# Arabidopsis thaliana At4g29700 Uncharacterized protein [AT4G29700]

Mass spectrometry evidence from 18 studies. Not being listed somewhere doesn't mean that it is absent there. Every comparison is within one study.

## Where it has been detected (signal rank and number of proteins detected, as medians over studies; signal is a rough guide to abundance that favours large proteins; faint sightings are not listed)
root [#880 of 6600 (5 studies, 650 to 1600)]
leaf epidermis (Arabidopsis thaliana with Fusarium graminearum) [#970 of 3600 (1 study)]
leaf epidermis [#1500 of 3700 (1 study)]
whole plant [#1900 of 4900 (3 studies, 1400 to 3400)]
shoot [#2400 of 6100 (2 studies, 1500 to 3300)]
seedling [#2300 of 5400 (7 studies, 1700 to 3600)]
leaf [#2400 of 3700 (1 study)]
rosette [#3000 of 4600 (2 studies, 2600 to 3400)]

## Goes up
bpg2 mutant with heterozygous uS10c deletion vs wild type [3-day-old Arabidopsis thaliana seedlings]: 1.8x (n=3)
carbon starvation vs control with carbon [Arabidopsis thaliana Col-0 plants]: 2.1x (n=4)
nitrogen starvation vs control with nitrogen [Arabidopsis thaliana Col-0 plants]: 5.6x (n=4)
nitrogen starvation vs control with nitrogen, in atg5 knockout [Arabidopsis thaliana plants]: 1.6x (n=4)
nitrogen starvation vs control with nitrogen, in atg7 knockout [Arabidopsis thaliana plants]: 2.7x (n=4); this study has 2 more such comparisons

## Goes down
proUBQ10::sfGFP-MfnG (OMY-producing) vs wild type [roots of 14-day-old Arabidopsis thaliana seedlings grown on MS Gelzan plates]: 1.8x (n=3)